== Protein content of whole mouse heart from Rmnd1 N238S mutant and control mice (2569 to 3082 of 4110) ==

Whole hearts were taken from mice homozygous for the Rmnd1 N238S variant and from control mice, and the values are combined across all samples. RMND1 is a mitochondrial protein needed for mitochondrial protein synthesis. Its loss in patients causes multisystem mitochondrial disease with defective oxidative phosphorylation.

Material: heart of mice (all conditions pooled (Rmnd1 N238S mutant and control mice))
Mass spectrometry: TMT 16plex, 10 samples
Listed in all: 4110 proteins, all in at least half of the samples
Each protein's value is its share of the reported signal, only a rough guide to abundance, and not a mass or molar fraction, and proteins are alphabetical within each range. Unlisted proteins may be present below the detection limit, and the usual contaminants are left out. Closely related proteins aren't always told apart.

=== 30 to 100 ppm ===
Abca9
Abcb6
Abraxas2
Acot11
Acox3
Actl6a/Actl6b
Acy1
Adgrf5
Adnp
Ado
Adprs
Aga
Agpat5
Ahsp
Aifm2
Akap13
Akap8
Alas1
Alox12
Alpl
Anapc1
Ankh
Ankrd28
Ap1s1
Apoa2
Aqr
Araf
Arf6
Arhgap18
Arhgap31
Arih2
Armc1
Armc6
Armt1
Arpc3
Ate1
ATG9A
Atl2
Atp9a
Azgp1
Babam1
Babam2
Baz1b
Bccip
Bola2
Brd3
C1s2/C1s1
Ca1
Calcoco1
Carhsp1
Cars1
Cbx1
Ccdc22
Ccs
Cd151
Cdc16
Cdc37l1
Cdipt
Cdk5
Cdk9
Cdkn1b
Champ1
Chchd1
Chmp6
Chrm2
Chtop
Ciao3
Clcn7
Clu
Cnp
Cnpy3
Coa5
Coasy
Cog5
Col3a1
Commd7
Comtd1
Cox10
Cox16
Cox6a1
Cpsf3
Cpsf7
Crbn
Crip1
Crkl
Crnkl1
Crybg3
Csnk2a1
Cst3
Cstf3
Ctcf
Ctsh
Cuta
Cutc
Cxadr
Cyb5a
Dad1
Dctpp1
Ddi2
Ddx42
Dgkz
Dguok
Dhrs7b
Dhx30
Diaph1
Dido1
Dimt1
Dis3l2
Dnajb1
Dnajb5
Dnajc10
Dnajc30
Dnmt3a
Dock6
Dock9
Dohh
Drg1
Dus3l
Dynlrb1
Edf1
Efemp1
Ehhadh
Eif2b2
Eif3k
Eif4e3
Eif4g3
Emc8
Emd
Entpd5
Ephb4
Ergic1
Erh
Eri3
Exoc3
Exoc6
Exosc10
F12
F5
Fam114a2
Fam234a
Fam76b
Fam98a
Fdx2
Fer
Fgf1
Fitm1
Fmnl3
Fnbp1l
Fnta
Fyttd1
Gak
Galk1
Galk2
Gar1
Gatad2b
Gatb
Gda
Gdpd1
Gfer
Gfpt1
Gfus
Gga2
Gid8
Glipr2
Glul
Gmfb
Gmpr2
Gng12
Gnpda2
Golga3
Gpld1
Gpt
Grb10
Grb14
Grcc10
Grk2/Grk3
Gsk3a
Gtf3c5
Guk1
Hacd1
Hacd2
Hax1
Hm13
Hmgcs1
Homer2
Hscb
Hsd17b7
Hspb2
Hypk
Igfbp7
Ikbkg
Ilkap
Immp1l
Inpp5k/Inpp5j
Irf2bp2
Irf2bpl
Isoc2a
Itga9
Itgb1bp2
Itgb5
Itm2b
Itpr1
Jpt1
Kdm1a
Klc2
Klhl31
L1cam
Lamtor5
Lancl1
Lbh
Lemd3
Letmd1
Lgals3bp
Lipe
Lipt1
Lman2l
Lmod1
Lpcat3
Lrrc1
Lrrc40
Lrrc57
Lrrc59
Lsm14b
Luzp1
Lyar
Lyn
Man2c1
Map1lc3b
Map2k3
Map2k6
Mapk8ip3
Mark3/Mark1
Mars2
Mbl2
Mcl1
Mcrip1
Mcts1
Memo1
Metap1d
Mettl17
Mettl9
Mfap2
Mff
Mfsd10
Mia2
Mief1
Mien1
Miga2
Mob4
Mpc1
Mpp1
Mpv17
Mrc2
Mrpl14
Mrpl16
Mrpl17
Mrpl23
Mrpl24
Mrpl27
Mrpl42
Mrpl43
Mrpl48
Mrpl58
Mrps17
Mrps21
Mrps33
Mrs2
Mrto4
Mt1
Mterf2
Mtg1
Mul1
Mvb12a
Myadml2
Myef2
Myl1
Myo1d
Myo6
Myof
Myot
Nagk
Ncoa5
Nde1
Ndufaf5
Necap2
Nectin2
Nedd4l
Nek7
Nfib
Nfkb1
Ngp
Nif3l1
Nit1
Nme1
Nol3
Nqo2
Nr3c1
Nsun4
Nt5c1a
Nt5m
Nub1
Nudcd3
Nudt12
Nup107
Nup214
Nup37
Nup85
Nup88
Ogn
Otud7b
Ig gamma-3 chain C region (P03987)
Ig heavy chain V region AC38 205.12 (P06330)
Papss2
Pbdc1
Pbrm1
Pcyt2
Pdcd4
Pde3a
Pdk3
Pds5a
Pdxk
Pea15
Pelp1
Pex1
Pfkfb2/Pfkfb4
Pggt1b
Phgdh
Phka1
Phospho1
Pip5k1c/Pip5k1a
Pkp4
Pln
Pnkd
Pnp
Podxl
Polb
Polr2c
Ppm1f
Ppm1j
Ppm1k
Ppp1cc
Ppp1r12c
Ppp1r2
Ppp1r8
Ppp2r2d
Prelp
Prkaa1
Prkab1
Prkcd
Prkra
Prmt5
Prp4k
Prpsap1
Prrc2a
Prxl2a
Psmg2
Ptbp2
Ptk2
Ptpn12
Ptpra
Ptprm
Ptrh2
Ptrhd1
Pvalb
Pygl
Rab24
Rab3ip
Rab8a
Rab8b
Rabggtb
Rad23b
Rbbp6
Rbck1
Rbfa
Rbm15
Rbm26
Rbx1
Rc3h1
Rdh13
Rel
Retreg1
Rexo2
Rnf14
Rnf207
Romo1
Rpa2
Rpl32
Rprd1b
Rps20
Rrad
Rraga/Rragb
Rwdd1
Scn5a
Sco1
Sdhaf4
Selenof
Septin4
Serpinf1
Sf3a2
Sh3bgrl3
Shmt1
Sik3
Slc25a10
Slc25a34
Slc25a40
Slc25a51
Slc29a1
Slc38a10
Smap1
Smarca2
Smarca4
Smarce1
Smim8
Smpd4
Snap29
Snapin
Snx3
Snx7
Son
Spryd4
Srgap2
Srm
Srsf4
Sspn
Stard7
Stau1
Stfa1
Stk10
Strn3
Stt3b
Supt16h
Supt5h
Surf1
Surf4
Syk
Sympk
Syngr1
Synj1
Tbc1d8b
Tbcb
Tbcc
Tcap
Tcea3
Tcp11l2
Tdrkh
Tead1/Tead3/Tead2
Tefm
Tesc
Tgfbr3
Them6
Thoc3
Tigar
Timm29
Tmed3
Tmem126b
Tmem160
Tmem214
Tmem33
Tnpo2
Tnrc6b
Tppp
Tprg1l
Tra2b
Trappc11
Triap1
Trip12
Ttc1
Tuba3a
Tubb1
Txnip
U2surp
Uap1
Ubap2
Ube2f
Ube3c
Uchl1
Ucp1
Unc45a
Uqcc3
Usp19
Usp39
Vps25
Vps26c
Vps35l
Vps45
Vps4b
Vps53
Vtn
Vwa1
Washc2
Wbp11
Wdr26
Wdr37
Wdr77
Wdr82
Wipf3
Wnk1
Wrnip1
Xpnpep3
Xrcc5
Yap1
Ybx3
Yes1/Src
Ythdf2
Zcchc8
Zfyve21
Znf326
Znf330
Znf512
Znf638
Zw10

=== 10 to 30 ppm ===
Eif1ax/Eif1a
Psme3
S100a9